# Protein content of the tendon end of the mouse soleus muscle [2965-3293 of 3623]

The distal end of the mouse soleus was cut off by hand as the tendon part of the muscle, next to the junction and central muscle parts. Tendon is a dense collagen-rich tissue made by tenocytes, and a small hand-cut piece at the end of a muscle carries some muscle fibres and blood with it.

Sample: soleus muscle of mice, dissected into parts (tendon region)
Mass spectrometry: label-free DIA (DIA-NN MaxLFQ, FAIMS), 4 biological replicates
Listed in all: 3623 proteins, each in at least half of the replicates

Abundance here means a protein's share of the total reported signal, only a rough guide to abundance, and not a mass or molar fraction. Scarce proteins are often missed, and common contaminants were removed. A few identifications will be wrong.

Symbol	Share (ppm)	Seen in
Oxsm	10	3/4
Cops7b	10	3/4
Thoc2	10	4/4
Cdc16	10	4/4
Arhgef1	10	4/4
Mmrn2	10	4/4
Oma1	10	4/4
Vcpip1	10	3/4
Gabarapl2	10	3/4
Ddhd2	10	4/4
Agrn	10	3/4
Sf3b5	10	4/4
Pcbd2	10	3/4
Acbd5	10	3/4
Mcmbp	10	3/4
Ube3a	10	4/4
Yif1a	10	3/4
Frg1	10	3/4
Pepd	10	4/4
Gbp2	10	4/4
Gabpa	10	4/4
Vrk1	10	4/4
Thoc3	10	4/4
Map4k5	10	3/4
Loxl3	10	4/4
Tor1aip2	10	3/4
Chmp2b	10	3/4
Gripap1	10	4/4
Dnajc7	10	3/4
Uqcrh	10	3/4
Gucy1b1	10	3/4
Mrpl18	10	4/4
Cfdp1	9.9	3/4
Q8C3W1	9.9	3/4
Il33	9.9	3/4
Dnajb6	9.9	3/4
Bicd2	9.9	3/4
Fkbp1a	9.9	3/4
Aspscr1	9.9	4/4
Git1	9.9	3/4
Rock1	9.9	4/4
Tnip1	9.9	3/4
Vasp	9.9	4/4
Mtmr6	9.8	3/4
Pkn1	9.8	3/4
Pes1	9.8	3/4
Cdkn2aip	9.8	3/4
Gopc	9.7	3/4
Ngly1	9.7	4/4
Armc8	9.7	3/4
Ppp1r18	9.7	3/4
Hnrnpll	9.7	4/4
Syne1	9.7	4/4
Synj1	9.7	4/4
Ephb2	9.7	3/4
Rpl22l1	9.6	3/4
Tigar	9.6	3/4
Slc12a7	9.6	4/4
Golph3	9.6	3/4
Mtr	9.6	4/4
Fdx1	9.5	4/4
Pik3c2a	9.5	3/4
Dtd2	9.5	3/4
Cybc1	9.5	3/4
Ddx3y	9.5	4/4
Tmem87a	9.5	3/4
Rnase4	9.5	4/4
Itga2b	9.5	2/4
Maip1	9.5	4/4
Safb2	9.5	3/4
As3mt	9.5	4/4
Matn4	9.5	3/4
Cnnm3	9.4	3/4
Rnf123	9.4	4/4
Cog3	9.4	3/4
Zcchc8	9.4	3/4
Lmf2	9.4	3/4
Smchd1	9.4	3/4
Irf3	9.4	4/4
Prr14	9.3	3/4
Tubb1	9.3	3/4
Gmpr2	9.3	3/4
Nudcd3	9.3	2/4
Zc3h18	9.3	4/4
Jcad	9.3	3/4
Slain2	9.3	3/4
Mast1	9.2	3/4
Aven	9.2	3/4
Cpsf6	9.2	4/4
Dars2	9.2	4/4
Cgnl1	9.2	3/4
Sparcl1	9.2	3/4
Man2b1	9.1	3/4
Arid1a	9.1	3/4
Rad23a	9	4/4
Gmppa	9	3/4
Nrbp1	9	4/4
Rrm1	9	4/4
Lipa	9	2/4
Stoml2	9	3/4
Pxdn	9	3/4
Tmem214	9	3/4
Arfgef2	9	4/4
Clip2	9	3/4
Ugt1a7	9	3/4
Cdc42bpb	9	4/4
Wbp2	9	4/4
Osmr	9	3/4
Loxl2	8.9	3/4
Scyl1	8.9	3/4
Atp6v1d	8.9	3/4
Mta1	8.9	3/4
Gba1	8.9	4/4
Tbc1d5	8.8	4/4
Pdxdc1	8.8	4/4
Tbx15	8.8	4/4
Fto	8.7	3/4
Polr2b	8.7	3/4
Eri3	8.7	3/4
Plscr3	8.7	3/4
Mtrex	8.7	3/4
Umps	8.7	3/4
Rab33b	8.7	3/4
Neu2	8.7	3/4
Lrrc8a	8.7	3/4
Prune2	8.7	4/4
Eif3m	8.7	4/4
Cul4b	8.6	4/4
Ctbs	8.6	4/4
Ecm2	8.6	3/4
Spryd4	8.6	4/4
Trappc6b	8.5	3/4
Ppcs	8.5	3/4
Fmr1	8.5	3/4
Exoc5	8.5	4/4
Yy1	8.5	3/4
Ranbp9	8.4	4/4
Fam120c	8.4	3/4
Adnp	8.4	2/4
Supv3l1	8.4	3/4
Mrps10	8.4	4/4
Igbp1	8.4	4/4
Commd8	8.4	3/4
Alkbh3	8.4	4/4
Nup155	8.3	3/4
Mrtfb	8.3	3/4
Poldip3	8.3	3/4
Mien1	8.3	3/4
Tom1	8.3	4/4
Mrpl2	8.3	2/4
Rab31	8.2	3/4
Tnik	8.2	3/4
Htra4	8.2	3/4
Selenoo	8.2	4/4
Stbd1	8.2	2/4
Selenom	8.2	3/4
Cyth1	8.2	3/4
Epb41l1	8.1	3/4
Nhlrc2	8.1	3/4
Uckl1	8.1	3/4
Anapc1	8.1	3/4
Zpr1	8	4/4
Psmc4	8	4/4
Lsm2	8	4/4
Bet1l	8	3/4
L2hgdh	8	4/4
D17h6s53e	8	3/4
Ccdc50	8	3/4
Vps33b	8	3/4
Selenot	8	3/4
Psmb10	8	3/4
Pnpla8	7.9	4/4
Bccip	7.9	3/4
Snx33	7.9	3/4
Cps1	7.9	3/4
Lrrc47	7.9	4/4
Snu13	7.9	4/4
Acot7	7.9	3/4
Agfg1	7.9	3/4
Thoc1	7.9	3/4
Rad21	7.9	3/4
Erlec1	7.9	4/4
Pkn2	7.9	3/4
Cdk9	7.9	3/4
Pcm1	7.8	3/4
Vps37a	7.8	3/4
Nxf1	7.8	3/4
Trmt10c	7.8	3/4
Lgalsl	7.8	3/4
Vcam1	7.8	3/4
Axl	7.8	3/4
Sfxn2	7.8	3/4
Fam114a2	7.7	4/4
Nars1	7.7	2/4
Rassf8	7.7	4/4
Negr1	7.7	2/4
Impact	7.6	3/4
Lbp	7.6	4/4
Prpf31	7.6	3/4
Nfix	7.6	3/4
Pir	7.6	4/4
Eloa	7.6	4/4
Stk10	7.5	3/4
Ero1a	7.5	4/4
Ipo9	7.5	3/4
Qrsl1	7.5	3/4
Mybbp1a	7.5	4/4
Dus3l	7.5	3/4
Camk2a	7.5	3/4
Pds5a	7.5	3/4
Mon2	7.5	3/4
Uaca	7.5	3/4
Mrpl12	7.5	3/4
Ppp2r2d	7.4	3/4
Arhgef10l	7.4	4/4
Brcc3	7.4	2/4
Ppp6r1	7.4	4/4
Sdk2	7.4	2/4
Loxl1	7.4	2/4
Triobp	7.4	3/4
Necap2	7.3	3/4
Ebna1bp2	7.3	3/4
Usp39	7.3	3/4
Limd1	7.3	2/4
Mras	7.3	4/4
Ripk1	7.3	4/4
Hcls1	7.3	4/4
Atp2a3	7.3	4/4
Chd4	7.2	4/4
Pfkfb1	7.2	3/4
Gapvd1	7.2	3/4
Zmynd11	7.2	3/4
Fabp5	7.2	4/4
Slc38a10	7.2	3/4
Cux1	7.2	3/4
Mrps18a	7.2	3/4
Mrpl19	7.2	3/4
Arid1b	7.1	4/4
Abcb10	7.1	4/4
Copg2	7.1	4/4
Tbce	7.1	2/4
Tmf1	7.1	3/4
Hnrnpdl	7.1	4/4
Tbc1d4	7.1	4/4
Psmg2	7.1	3/4
Tbcd	7.1	4/4
Gmds	7	3/4
Taok3	7	3/4
Seh1l	7	4/4
Rhot2	7	4/4
Hal	7	2/4
Pcnt	7	3/4
Smim12	7	3/4
Pid1	7	3/4
Trim25	6.9	3/4
Trappc11	6.9	4/4
Akap9	6.9	4/4
Degs1	6.9	2/4
Rab32	6.9	4/4
E0CYV9	6.9	3/4
Cr1l	6.9	4/4
Osbpl8	6.9	4/4
Bsdc1	6.9	3/4
Dnajc16	6.9	4/4
Atp6v0a1	6.9	2/4
Stk3	6.8	3/4
Cpped1	6.8	4/4
Retreg1	6.8	2/4
Ubtf	6.8	3/4
Acap2	6.8	3/4
Otud6b	6.8	4/4
Vti1b	6.8	2/4
Gadd45gip1	6.8	2/4
Ptpn3	6.7	3/4
Mcl1	6.7	3/4
Cd44	6.7	2/4
Ythdf2	6.7	3/4
Gngt2	6.7	4/4
Shtn1	6.7	4/4
Cryl1	6.7	4/4
Rab43	6.7	3/4
Ddx18	6.7	3/4
Mrpl53	6.7	3/4
Acsl4	6.6	2/4
Arhgap10	6.6	3/4
Gcn1	6.6	4/4
Mrps30	6.6	4/4
Slc12a2	6.6	3/4
Dock11	6.6	3/4
Xrcc6	6.5	3/4
Pip4k2a	6.5	4/4
B3glct	6.5	3/4
Atg7	6.5	4/4
Khdc4	6.5	2/4
Rftn2	6.5	3/4
Zbtb7a	6.4	2/4
Sh3pxd2b	6.4	2/4
Prkaa2	6.4	2/4
Dffa	6.4	2/4
Bud31	6.4	4/4
Ifitm2	6.4	4/4
Gtf2ird2	6.4	3/4
Mrpl37	6.4	3/4
Atxn2	6.3	2/4
Syk	6.3	3/4
Snx7	6.3	3/4
Ppie	6.3	3/4
Rbm25	6.3	4/4
Inpp4b	6.3	4/4
Son	6.3	3/4
Maged1	6.2	3/4
Sik3	6.2	3/4
Clpp	6.2	2/4
Rab13	6.2	3/4
Calm4	6.2	4/4
Sap30bp	6.2	2/4
Afg2a	6.2	3/4
Rpa3	6.2	4/4
Mfap1a/Mfap1b	6.2	3/4
Dennd1a	6.2	3/4
Ppip5k1	6.1	3/4
Ablim3	6.1	3/4
Trappc1	6.1	2/4
Dhx30	6.1	2/4
Arhgap31	6.1	3/4
Rilpl1	6	3/4
Mcur1	6	3/4
Tars3	6	2/4
Pgm2l1	6	4/4